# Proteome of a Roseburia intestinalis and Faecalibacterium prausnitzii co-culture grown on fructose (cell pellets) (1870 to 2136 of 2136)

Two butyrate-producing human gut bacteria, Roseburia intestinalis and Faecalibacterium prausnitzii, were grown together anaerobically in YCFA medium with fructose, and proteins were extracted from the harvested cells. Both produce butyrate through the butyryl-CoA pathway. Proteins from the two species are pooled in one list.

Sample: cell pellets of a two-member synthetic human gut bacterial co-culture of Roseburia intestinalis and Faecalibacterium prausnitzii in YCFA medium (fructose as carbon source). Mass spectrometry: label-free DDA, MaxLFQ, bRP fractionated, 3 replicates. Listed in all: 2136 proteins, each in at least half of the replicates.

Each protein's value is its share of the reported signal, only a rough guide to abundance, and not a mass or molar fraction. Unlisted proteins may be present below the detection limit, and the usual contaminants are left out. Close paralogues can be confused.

| rank | id | protein | organism | amount (ppm) |
| --- | --- | --- | --- | --- |
| 1870 | WP_134523498.1 | ATP-binding protein | Roseburia intestinalis | 26 |
| 1871 | WP_006859168.1 | EAL domain-containing protein | Roseburia intestinalis | 26 |
| 1872 | WP_006855620.1 | alpha/beta hydrolase | Roseburia intestinalis | 26 |
| 1873 | WP_006855878.1 | undecaprenyl-phosphate glucose phosphotransferase | Roseburia intestinalis | 26 |
| 1874 | WP_006857663.1 | ABC transporter ATP-binding protein | Roseburia intestinalis | 26 |
| 1875 | WP_099357213.1 | rod shape-determining protein MreC | Faecalibacterium prausnitzii | 25 |
| 1876 | WP_015520727.1 | ATP phosphoribosyltransferase | Roseburia intestinalis | 25 |
| 1877 | WP_006858308.1 | molybdopterin dehydrogenase | Roseburia intestinalis | 25 |
| 1878 | WP_005931522.1 | hypothetical protein | Faecalibacterium prausnitzii | 25 |
| 1879 | WP_099357291.1 | MBL fold metallo-hydrolase | Faecalibacterium prausnitzii | 25 |
| 1880 | WP_006856983.1 | tRNA guanosine(34) transglycosylase Tgt | Roseburia intestinalis | 25 |
| 1881 | WP_005929310.1 | NAD(P)/FAD-dependent oxidoreductase | Faecalibacterium prausnitzii | 25 |
| 1882 | WP_006856487.1 | peptidyl-prolyl cis-trans isomerase | Roseburia intestinalis | 25 |
| 1883 | WP_005934979.1 | cobyric acid synthase | Faecalibacterium prausnitzii | 25 |
| 1884 | WP_005929368.1 | recombinase family protein | Faecalibacterium prausnitzii | 25 |
| 1885 | WP_044998573.1 | tRNA 2-thiouridine(34) synthase MnmA | Roseburia intestinalis | 25 |
| 1886 | WP_006856293.1 | HD-GYP domain-containing protein | Roseburia intestinalis | 25 |
| 1887 | WP_006855746.1 | UDP-4-amino-4,6-dideoxy-N-acetyl-beta-L-altrosamine transaminase | Roseburia intestinalis | 25 |
| 1888 | WP_035394059.1 | selenide, water dikinase SelD | Faecalibacterium prausnitzii | 25 |
| 1889 | WP_035393706.1 | HAD family phosphatase | Faecalibacterium prausnitzii | 25 |
| 1890 | WP_006858277.1 | reducing end xylose-releasing exo-oligoxylanase | Roseburia intestinalis | 25 |
| 1891 | WP_035393431.1 | glycosyltransferase | Faecalibacterium prausnitzii | 25 |
| 1892 | WP_044998864.1 | glycosyltransferase | Roseburia intestinalis | 25 |
| 1893 | WP_005936434.1 | hypothetical protein | Faecalibacterium prausnitzii | 25 |
| 1894 | WP_035394030.1 | glycosyltransferase family 4 protein | Faecalibacterium prausnitzii | 25 |
| 1895 | WP_005929838.1 | protease Lon-related BREX system protein BrxL | Faecalibacterium prausnitzii | 24 |
| 1896 | WP_006857733.1 | ABC transporter ATP-binding protein | Roseburia intestinalis | 24 |
| 1897 | WP_006857712.1 | uridine kinase | Roseburia intestinalis | 24 |
| 1898 | WP_005936287.1 | hypothetical protein | Faecalibacterium prausnitzii | 24 |
| 1899 | WP_082241371.1 |  | Roseburia intestinalis | 24 |
| 1900 | WP_005936225.1 | hypothetical protein | Faecalibacterium prausnitzii | 24 |
| 1901 | WP_134523241.1 | ABC transporter ATP-binding protein | Roseburia intestinalis | 24 |
| 1902 | WP_005934595.1 | restriction endonuclease EcoRI | Faecalibacterium prausnitzii | 24 |
| 1903 | WP_005935684.1 | hypothetical protein | Faecalibacterium prausnitzii | 24 |
| 1904 | WP_005935348.1 | LacI family transcriptional regulator | Faecalibacterium prausnitzii | 24 |
| 1905 | WP_005934334.1 | transcriptional repressor NrdR | Faecalibacterium prausnitzii | 24 |
| 1906 | WP_006856731.1 | methyl-accepting chemotaxis protein | Roseburia intestinalis | 24 |
| 1907 | WP_006856533.1 | arabinosidase | Roseburia intestinalis | 24 |
| 1908 | WP_006856277.1 | UDP-N-acetylmuramate--L-alanine ligase | Roseburia intestinalis | 24 |
| 1909 | WP_050762769.1 | MATE family efflux transporter | Faecalibacterium prausnitzii | 23 |
| 1910 | WP_006855966.1 | Holliday junction branch migration DNA helicase RuvB | Roseburia intestinalis | 23 |
| 1911 | WP_006856605.1 | 16S rRNA (cytidine(1402)-2'-O)-methyltransferase | Roseburia intestinalis | 23 |
| 1912 | WP_006858600.1 | alanyl-tRNA editing protein | Roseburia intestinalis | 23 |
| 1913 | WP_005934336.1 | protein translocase subunit SecF | Faecalibacterium prausnitzii | 23 |
| 1914 | CS1D02G101600.1 |  |  | 23 |
| 1915 | WP_006855826.1 | sugar kinase | Roseburia intestinalis | 23 |
| 1916 | WP_006856092.1 | transcriptional repressor LexA | Roseburia intestinalis | 23 |
| 1917 | WP_035394800.1 | BMP family ABC transporter substrate-binding protein | Faecalibacterium prausnitzii | 23 |
| 1918 | WP_005930570.1 | DNA primase | Faecalibacterium prausnitzii | 23 |
| 1919 | WP_005930953.1 | DNA recombination protein RmuC | Faecalibacterium prausnitzii | 23 |
| 1920 | WP_006857082.1 | 16S rRNA (adenine(1518)-N(6)/adenine(1519)-N(6))-dimethyltransferase RsmA | Roseburia intestinalis | 22 |
| 1921 | WP_005935135.1 | ABC transporter ATP-binding protein | Faecalibacterium prausnitzii | 22 |
| 1922 | WP_134523323.1 | cadmium-translocating P-type ATPase | Roseburia intestinalis | 22 |
| 1923 | WP_006855572.1 | RNA methyltransferase | Roseburia intestinalis | 22 |
| 1924 | WP_006856199.1 | LacI family transcriptional regulator | Roseburia intestinalis | 22 |
| 1925 | WP_006855683.1 | efflux RND transporter periplasmic adaptor subunit | Roseburia intestinalis | 22 |
| 1926 | WP_006857015.1 | 4-hydroxy-tetrahydrodipicolinate reductase | Roseburia intestinalis | 22 |
| 1927 | WP_006858715.1 | hypothetical protein | Roseburia intestinalis | 22 |
| 1928 | WP_006857307.1 | cation transporter | Roseburia intestinalis | 22 |
| 1929 | WP_005929900.1 | glycosyltransferase | Faecalibacterium prausnitzii | 22 |
| 1930 | WP_006857414.1 | beta-glucosidase BglX | Roseburia intestinalis | 22 |
| 1931 | WP_035394050.1 | oleate hydratase | Faecalibacterium prausnitzii | 22 |
| 1932 | WP_044998801.1 | MMPL family transporter | Roseburia intestinalis | 22 |
| 1933 | WP_006856655.1 | polysaccharide biosynthesis protein | Roseburia intestinalis | 22 |
| 1934 | WP_006856975.1 | HlyC/CorC family transporter | Roseburia intestinalis | 22 |
| 1935 | WP_006857201.1 | response regulator | Roseburia intestinalis | 22 |
| 1936 | WP_005928458.1 | hypothetical protein | Faecalibacterium prausnitzii | 22 |
| 1937 | WP_005935179.1 | DUF896 domain-containing protein | Faecalibacterium prausnitzii | 22 |
| 1938 | WP_006856633.1 | DHH family phosphoesterase | Roseburia intestinalis | 22 |
| 1939 | WP_015560597.1 | Cell division protein FtsI/penicillin-binding protein 2 | Roseburia intestinalis | 22 |
| 1940 | WP_006856431.1 | type I 3-dehydroquinate dehydratase | Roseburia intestinalis | 22 |
| 1941 | WP_006859002.1 | 23S rRNA (uracil(1939)-C(5))-methyltransferase RlmD | Roseburia intestinalis | 22 |
| 1942 | WP_099357225.1 | hypothetical protein | Faecalibacterium prausnitzii | 22 |
| 1943 | WP_006858918.1 | hypothetical protein | Roseburia intestinalis | 21 |
| 1944 | CS4B02G328100.1.cds1 |  |  | 21 |
| 1945 | WP_006857959.1 | polysaccharide deacetylase family protein | Roseburia intestinalis | 21 |
| 1946 | WP_006855904.1 | hypothetical protein | Roseburia intestinalis | 21 |
| 1947 | WP_005932827.1 | tRNA 2-thiocytidine(32) synthetase TtcA | Faecalibacterium prausnitzii | 21 |
| 1948 | WP_005930084.1 | glycoside hydrolase family 2 | Faecalibacterium prausnitzii | 21 |
| 1949 | WP_006859153.1 | methionyl-tRNA formyltransferase | Roseburia intestinalis | 21 |
| 1950 | WP_006859670.1 | hypothetical protein | Roseburia intestinalis | 21 |
| 1951 | WP_006856857.1 | response regulator | Roseburia intestinalis | 21 |
| 1952 | WP_022112671.1 | TIGR00159 family protein | Roseburia intestinalis | 21 |
| 1953 | WP_005932777.1 | DUF4364 family protein | Faecalibacterium prausnitzii | 21 |
| 1954 | WP_006857822.1 | DUF2974 domain-containing protein | Roseburia intestinalis | 21 |
| 1955 | WP_035393769.1 | MoxR family ATPase | Faecalibacterium prausnitzii | 21 |
| 1956 | WP_006857881.1 | class II aldolase/adducin family protein | Roseburia intestinalis | 21 |
| 1957 | WP_005935129.1 | D-alanyl-D-alanine carboxypeptidase | Faecalibacterium prausnitzii | 20 |
| 1958 | WP_006858546.1 | 50S ribosomal protein L32 |  | 20 |
| 1959 | WP_005934245.1 | Gfo/Idh/MocA family oxidoreductase | Faecalibacterium prausnitzii | 20 |
| 1960 | WP_005935722.1 | TrkA family potassium uptake protein | Faecalibacterium prausnitzii | 20 |
| 1961 | WP_005929305.1 | 1-acyl-sn-glycerol-3-phosphate acyltransferase | Faecalibacterium prausnitzii | 20 |
| 1962 | WP_005935909.1 | hypothetical protein | Faecalibacterium prausnitzii | 20 |
| 1963 | WP_006857143.1 | Cof-type HAD-IIB family hydrolase | Roseburia intestinalis | 20 |
| 1964 | WP_005933136.1 | riboflavin biosynthesis protein RibF | Faecalibacterium prausnitzii | 20 |
| 1965 | WP_005930092.1 | J domain-containing protein | Faecalibacterium prausnitzii | 20 |
| 1966 | WP_005934670.1 | GGDEF domain-containing protein | Faecalibacterium prausnitzii | 20 |
| 1967 | WP_005935139.1 | hypothetical protein | Faecalibacterium prausnitzii | 20 |
| 1968 | WP_006856457.1 | IS5-like element ISRin1 family transposase | Roseburia intestinalis | 19 |
| 1969 | WP_006856343.1 | hypothetical protein | Roseburia intestinalis | 19 |
| 1970 | WP_015560648.1 | homoserine O-succinyltransferase | Roseburia intestinalis | 19 |
| 1971 | WP_005934862.1 | energy-coupling factor transporter transmembrane protein EcfT | Faecalibacterium prausnitzii | 19 |
| 1972 | WP_006858187.1 | hypothetical protein | Roseburia intestinalis | 19 |
| 1973 | WP_006855398.1 | bifunctional metallophosphatase/5'-nucleotidase | Roseburia intestinalis | 19 |
| 1974 | WP_006858597.1 | AAA family ATPase | Roseburia intestinalis | 19 |
| 1975 | WP_035393721.1 | DNA cytosine methyltransferase | Faecalibacterium prausnitzii | 19 |
| 1976 | WP_006855717.1 | class I SAM-dependent RNA methyltransferase | Roseburia intestinalis | 19 |
| 1977 | WP_006859169.1 | methyltransferase | Roseburia intestinalis | 19 |
| 1978 | WP_006857734.1 | hypothetical protein | Roseburia intestinalis | 19 |
| 1979 | WP_006857872.1 | magnesium transporter CorA family protein | Roseburia intestinalis | 19 |
| 1980 | WP_005930573.1 | deoxyguanosinetriphosphate triphosphohydrolase | Faecalibacterium prausnitzii | 19 |
| 1981 | WP_006858894.1 | hypothetical protein | Roseburia intestinalis | 19 |
| 1982 | WP_005935250.1 | tRNA (N6-threonylcarbamoyladenosine(37)-N6)-methyltransferase TrmO | Faecalibacterium prausnitzii | 19 |
| 1983 | WP_134523055.1 | glycosyl transferase | Roseburia intestinalis | 19 |
| 1984 | WP_006856507.1 | HAD family hydrolase | Roseburia intestinalis | 19 |
| 1985 | WP_005934961.1 | glycosyltransferase | Faecalibacterium prausnitzii | 19 |
| 1986 | WP_035393323.1 | 23S rRNA (uracil(1939)-C(5))-methyltransferase RlmD | Faecalibacterium prausnitzii | 19 |
| 1987 | WP_006857743.1 | tRNA uridine-5-carboxymethylaminomethyl(34) synthesis enzyme MnmG | Roseburia intestinalis | 19 |
| 1988 | WP_005932362.1 | peptidase | Faecalibacterium prausnitzii | 19 |
| 1989 | WP_006856680.1 | glycosyltransferase family 4 protein | Roseburia intestinalis | 19 |
| 1990 | WP_035395016.1 | fructose-bisphosphatase class III | Faecalibacterium prausnitzii | 18 |
| 1991 | WP_005934997.1 | bifunctional cobalt-precorrin-7 (C(5))-methyltransferase/cobalt-precorrin-6B (C(15))-methyltransferase | Faecalibacterium prausnitzii | 18 |
| 1992 | WP_005920841.1 | DUF4869 domain-containing protein | Faecalibacterium prausnitzii | 18 |
| 1993 | WP_005934378.1 | hypothetical protein | Faecalibacterium prausnitzii | 18 |
| 1994 | WP_006857354.1 | NAD(P)-dependent oxidoreductase | Roseburia intestinalis | 18 |
| 1995 | WP_005932782.1 | dephospho-CoA kinase | Faecalibacterium prausnitzii | 18 |
| 1996 | CS4A02G189200.1 |  |  | 18 |
| 1997 | WP_005930583.1 | DUF4300 family protein | Faecalibacterium prausnitzii | 18 |
| 1998 | WP_005934691.1 | methyltransferase domain-containing protein | Faecalibacterium prausnitzii | 18 |
| 1999 | WP_005934652.1 | GNAT family N-acetyltransferase | Faecalibacterium prausnitzii | 18 |
| 2000 | WP_005934047.1 | redox-active protein | Faecalibacterium prausnitzii | 18 |
| 2001 | WP_118413036.1 | excinuclease ABC subunit UvrB | Roseburia intestinalis | 18 |
| 2002 | WP_006855224.1 | P-II family nitrogen regulator | Roseburia intestinalis | 18 |
| 2003 | WP_005935007.1 | cobalamin biosynthesis protein CbiD | Faecalibacterium prausnitzii | 18 |
| 2004 | WP_044998810.1 | family 43 glycosylhydrolase | Roseburia intestinalis | 18 |
| 2005 | WP_015561231.1 | NAD(+) synthase | Roseburia intestinalis | 18 |
| 2006 | WP_005933418.1 | TIGR00159 family protein | Faecalibacterium prausnitzii | 18 |
| 2007 | WP_006856801.1 | family 20 glycosylhydrolase | Roseburia intestinalis | 18 |
| 2008 | WP_006856169.1 | ABC transporter ATP-binding protein | Roseburia intestinalis | 18 |
| 2009 | WP_035394656.1 | ATP-dependent DNA helicase | Faecalibacterium prausnitzii | 18 |
| 2010 | CS4D02G206100.1 |  |  | 18 |
| 2011 | WP_097773098.1 | ParB/RepB/Spo0J family partition protein | Faecalibacterium prausnitzii | 18 |
| 2012 | WP_015520268.1 | two-component sensor histidine kinase | Roseburia intestinalis | 18 |
| 2013 | CS7B02G148000.1 |  |  | 18 |
| 2014 | WP_005929228.1 | LysR family transcriptional regulator | Faecalibacterium prausnitzii | 17 |
| 2015 | WP_006857951.1 | HPr family phosphocarrier protein | Roseburia intestinalis | 17 |
| 2016 | WP_099357195.1 | response regulator transcription factor | Faecalibacterium prausnitzii | 17 |
| 2017 | WP_006857493.1 | hypothetical protein | Roseburia intestinalis | 17 |
| 2018 | WP_005928434.1 | shikimate kinase | Faecalibacterium prausnitzii | 17 |
| 2019 | WP_005935624.1 | SMC family ATPase | Faecalibacterium prausnitzii | 17 |
| 2020 | WP_044998696.1 | YicC family protein | Roseburia intestinalis | 17 |
| 2021 | WP_006855756.1 | flagellar filament capping protein FliD | Roseburia intestinalis | 17 |
| 2022 | WP_099357191.1 | xanthine dehydrogenase | Faecalibacterium prausnitzii | 17 |
| 2023 | WP_005929354.1 | ATP-binding protein | Faecalibacterium prausnitzii | 17 |
| 2024 | WP_035393704.1 | GntR family transcriptional regulator | Faecalibacterium prausnitzii | 17 |
| 2025 | WP_044998681.1 | ABC transporter substrate-binding protein | Roseburia intestinalis | 17 |
| 2026 | WP_002593556.1 | helix-turn-helix transcriptional regulator |  | 17 |
| 2027 | WP_006859372.1 | ATP-binding protein | Roseburia intestinalis | 17 |
| 2028 | WP_006858583.1 | serine O-acetyltransferase | Roseburia intestinalis | 17 |
| 2029 | WP_006857001.1 | hypothetical protein | Roseburia intestinalis | 17 |
| 2030 | WP_005934877.1 | LysR family transcriptional regulator | Faecalibacterium prausnitzii | 17 |
| 2031 | WP_055194360.1 | ribonuclease R | Roseburia intestinalis | 16 |
| 2032 | WP_006857875.1 | thiamine phosphate synthase | Roseburia intestinalis | 16 |
| 2033 | WP_006857742.1 | tRNA uridine-5-carboxymethylaminomethyl(34) synthesis GTPase MnmE | Roseburia intestinalis | 16 |
| 2034 | WP_005935632.1 | hypothetical protein | Faecalibacterium prausnitzii | 16 |
| 2035 | WP_099357237.1 | chromosome segregation protein SMC | Faecalibacterium prausnitzii | 16 |
| 2036 | WP_035393752.1 | ketopantoate reductase family protein | Faecalibacterium prausnitzii | 16 |
| 2037 | WP_035394632.1 | sodium-dependent transporter | Faecalibacterium prausnitzii | 16 |
| 2038 | WP_006858191.1 | glycosyl hydrolase 43 family protein |  | 16 |
| 2039 | WP_005935071.1 | Bro-N domain-containing protein | Faecalibacterium prausnitzii | 16 |
| 2040 | WP_006857764.1 | amino acid ABC transporter permease | Roseburia intestinalis | 16 |
| 2041 | WP_044998456.1 | DeoR/GlpR transcriptional regulator | Roseburia intestinalis | 16 |
| 2042 | WP_005934728.1 | chloride channel protein | Faecalibacterium prausnitzii | 16 |
| 2043 | WP_006857656.1 | GGDEF domain-containing protein | Roseburia intestinalis | 16 |
| 2044 | WP_005935026.1 | FtsX-like permease family protein | Faecalibacterium prausnitzii | 16 |
| 2045 | WP_005933163.1 | HlyD family efflux transporter periplasmic adaptor subunit | Faecalibacterium prausnitzii | 16 |
| 2046 | WP_005928412.1 | type I pullulanase | Faecalibacterium prausnitzii | 16 |
| 2047 | WP_005929893.1 | hypothetical protein | Faecalibacterium prausnitzii | 15 |
| 2048 | WP_005931218.1 | D-alanyl-D-alanine carboxypeptidase | Faecalibacterium prausnitzii | 15 |
| 2049 | WP_044999456.1 | chromosome segregation protein SMC | Roseburia intestinalis | 15 |
| 2050 | WP_006858630.1 | tRNA (adenosine(37)-N6)-threonylcarbamoyltransferase complex dimerization subunit type 1 TsaB | Roseburia intestinalis | 15 |
| 2051 | WP_006857726.1 | Gfo/Idh/MocA family oxidoreductase | Roseburia intestinalis | 15 |
| 2052 | WP_035395023.1 | ABC transporter ATP-binding protein | Faecalibacterium prausnitzii | 15 |
| 2053 | WP_005934566.1 | hypothetical protein | Faecalibacterium prausnitzii | 15 |
| 2054 | WP_005936657.1 | DUF4869 domain-containing protein |  | 15 |
| 2055 | WP_006857088.1 | fibronectin type III domain-containing protein | Roseburia intestinalis | 15 |
| 2056 | WP_005930401.1 | bifunctional diguanylate cyclase/phosphodiesterase | Faecalibacterium prausnitzii | 15 |
| 2057 | WP_006859082.1 | DNA topoisomerase 4 subunit A | Roseburia intestinalis | 15 |
| 2058 | WP_099357306.1 | excinuclease ABC subunit UvrA | Faecalibacterium prausnitzii | 15 |
| 2059 | WP_005932966.1 | 1,3-beta-galactosyl-N-acetylhexosamine phosphorylase | Faecalibacterium prausnitzii | 15 |
| 2060 | WP_097771955.1 | 2-dehydropantoate 2-reductase | Faecalibacterium prausnitzii | 15 |
| 2061 | WP_134523330.1 | AAA family ATPase | Roseburia intestinalis | 15 |
| 2062 | WP_035393724.1 | DNA translocase FtsK | Faecalibacterium prausnitzii | 15 |
| 2063 | WP_006857641.1 | ABC transporter ATP-binding protein | Roseburia intestinalis | 15 |
| 2064 | WP_005929740.1 | M23 family metallopeptidase | Faecalibacterium prausnitzii | 14 |
| 2065 | WP_006855894.1 | asparagine synthase (glutamine-hydrolyzing) | Roseburia intestinalis | 14 |
| 2066 | WP_006856610.1 | EAL domain-containing response regulator |  | 14 |
| 2067 | WP_006858655.1 | transcriptional repressor NrdR |  | 14 |
| 2068 | WP_035394168.1 | tRNA pseudouridine(55) synthase TruB | Faecalibacterium prausnitzii | 14 |
| 2069 | WP_006855839.1 | polysaccharide deacetylase family protein | Roseburia intestinalis | 14 |
| 2070 | WP_005934699.1 | ribulose-phosphate 3-epimerase | Faecalibacterium prausnitzii | 14 |
| 2071 | CS1A02G066100.1 |  |  | 14 |
| 2072 | WP_005933713.1 | ABC transporter ATP-binding protein | Faecalibacterium prausnitzii | 14 |
| 2073 | WP_005931758.1 | type III pantothenate kinase | Faecalibacterium prausnitzii | 14 |
| 2074 | WP_006856255.1 | glycoside hydrolase family 2 protein | Roseburia intestinalis | 14 |
| 2075 | WP_005936124.1 | DEAD/DEAH box helicase | Faecalibacterium prausnitzii | 14 |
| 2076 | WP_005933519.1 | LacI family transcriptional regulator | Faecalibacterium prausnitzii | 14 |
| 2077 | P15252 | Rubber elongation factor protein | Hevea brasiliensis | 14 |
| 2078 | WP_005934861.1 | tRNA pseudouridine(38-40) synthase TruA | Faecalibacterium prausnitzii | 14 |
| 2079 | WP_006856513.1 | LacI family transcriptional regulator | Roseburia intestinalis | 14 |
| 2080 | CS5D02G492400.1 |  |  | 14 |
| 2081 | WP_044998431.1 | nucleoid-associated protein | Roseburia intestinalis | 14 |
| 2082 | WP_006858057.1 | bifunctional riboflavin kinase/FAD synthetase | Roseburia intestinalis | 14 |
| 2083 | WP_005934859.1 | hypothetical protein | Faecalibacterium prausnitzii | 14 |
| 2084 | WP_044998786.1 | DUF87 domain-containing protein | Roseburia intestinalis | 13 |
| 2085 | WP_005928416.1 | AAA family ATPase | Faecalibacterium prausnitzii | 13 |
| 2086 | WP_005936586.1 | hypothetical protein | Faecalibacterium prausnitzii | 13 |
| 2087 | WP_044998453.1 | substrate-binding domain-containing protein | Roseburia intestinalis | 13 |
| 2088 | WP_044999400.1 | pyridoxal phosphate-dependent aminotransferase | Roseburia intestinalis | 13 |
| 2089 | WP_005935133.1 | ABC transporter permease | Faecalibacterium prausnitzii | 13 |
| 2090 | WP_005935355.1 | carbohydrate ABC transporter permease | Faecalibacterium prausnitzii | 13 |
| 2091 | WP_006855599.1 | SGNH/GDSL hydrolase family protein | Roseburia intestinalis | 13 |
| 2092 | WP_005931836.1 | hypothetical protein | Faecalibacterium prausnitzii | 13 |
| 2093 | WP_005931215.1 | hypothetical protein | Faecalibacterium prausnitzii | 13 |
| 2094 | WP_005932953.1 | glycerol-3-phosphate 1-O-acyltransferase PlsY | Faecalibacterium prausnitzii | 13 |
| 2095 | WP_005934978.1 | precorrin-8X methylmutase | Faecalibacterium prausnitzii | 12 |
| 2096 | WP_134523401.1 | ribonuclease HII | Roseburia intestinalis | 12 |
| 2097 | WP_005934849.1 | anaerobic ribonucleoside-triphosphate reductase activating protein | Faecalibacterium prausnitzii | 12 |
| 2098 | WP_006858796.1 | extracellular solute-binding protein | Roseburia intestinalis | 12 |
| 2099 | WP_097770875.1 | tRNA dihydrouridine synthase DusB | Faecalibacterium prausnitzii | 12 |
| 2100 | WP_006857202.1 | DegV family EDD domain-containing protein | Roseburia intestinalis | 12 |
| 2101 | WP_006855387.1 | hypothetical protein | Roseburia intestinalis | 12 |
| 2102 | WP_006856465.1 | glycoside hydrolase family 43 protein | Roseburia intestinalis | 11 |
| 2103 | WP_044998494.1 | type II CRISPR RNA-guided endonuclease Cas9 | Roseburia intestinalis | 11 |
| 2104 | WP_005929370.1 | type II toxin-antitoxin system RelE/ParE family toxin | Faecalibacterium prausnitzii | 11 |
| 2105 | WP_118772510.1 | 23S rRNA (adenine(2503)-C(2))-methyltransferase RlmN | Roseburia intestinalis | 11 |
| 2106 | WP_044999537.1 | ribosome biogenesis GTPase YlqF | Roseburia intestinalis | 11 |
| 2107 | WP_015522327.1 | folate family ECF transporter S component | Roseburia intestinalis | 11 |
| 2108 | WP_006856456.1 | hypothetical protein | Roseburia intestinalis | 11 |
| 2109 | WP_006855811.1 |  | Roseburia intestinalis | 11 |
| 2110 | WP_006859347.1 | GntR family transcriptional regulator | Roseburia intestinalis | 11 |
| 2111 | WP_005930014.1 | hypothetical protein | Faecalibacterium prausnitzii | 11 |
| 2112 | WP_006858884.1 | response regulator | Roseburia intestinalis | 10 |
| 2113 | WP_005934713.1 | putative ABC transporter permease | Faecalibacterium prausnitzii | 10 |
| 2114 | WP_134523214.1 | alpha-xylosidase | Roseburia intestinalis | 10 |
| 2115 | WP_006855807.1 | fibronectin type III domain-containing protein | Roseburia intestinalis | 10 |
| 2116 | WP_097771954.1 | RNase adapter RapZ | Faecalibacterium prausnitzii | 9.9 |
| 2117 | WP_005934311.1 | DNA polymerase III subunit alpha | Faecalibacterium prausnitzii | 9.9 |
| 2118 | WP_035394076.1 | acyl-ACP thioesterase | Faecalibacterium prausnitzii | 9.8 |
| 2119 | WP_099357289.1 | LuxR family transcriptional regulator | Faecalibacterium prausnitzii | 9.7 |
| 2120 | WP_006859692.1 | SMI1/KNR4 family protein | Roseburia intestinalis | 9.6 |
| 2121 | WP_006856130.1 | penicillin-binding protein 2 | Roseburia intestinalis | 9.5 |
| 2122 | WP_035393287.1 | exodeoxyribonuclease III | Faecalibacterium prausnitzii | 9.4 |
| 2123 | WP_005929355.1 | threonine ammonia-lyase | Faecalibacterium prausnitzii | 9.3 |
| 2124 | WP_005933115.1 | 23S rRNA (pseudouridine(1915)-N(3))-methyltransferase RlmH | Faecalibacterium prausnitzii | 9.3 |
| 2125 | WP_006855968.1 | U32 family peptidase | Roseburia intestinalis | 9.2 |
| 2126 | WP_005935125.1 | hypothetical protein | Faecalibacterium prausnitzii | 9 |
| 2127 | WP_005936366.1 | cardiolipin synthase | Faecalibacterium prausnitzii | 9 |
| 2128 | WP_006858624.1 | hypothetical protein | Roseburia intestinalis | 8.7 |
| 2129 | WP_006857308.1 | hybrid sensor histidine kinase/response regulator | Roseburia intestinalis | 8.6 |
| 2130 | WP_005929602.1 | DUF3048 domain-containing protein | Faecalibacterium prausnitzii | 8.2 |
| 2131 | WP_044998813.1 | mannonate dehydratase | Roseburia intestinalis | 7.8 |
| 2132 | WP_006856678.1 | glycosyltransferase | Roseburia intestinalis | 7.6 |
| 2133 | WP_005929521.1 | DEAD/DEAH box helicase family protein | Faecalibacterium prausnitzii | 7.6 |
| 2134 | WP_082210792.1 | DNA repair protein RadA | Faecalibacterium prausnitzii | 6.7 |
| 2135 | WP_006856813.1 | dinitrogenase iron-molybdenum cofactor biosynthesis protein | Roseburia intestinalis | 6.7 |
| 2136 | WP_006858762.1 | extracellular solute-binding protein | Roseburia intestinalis | 6.5 |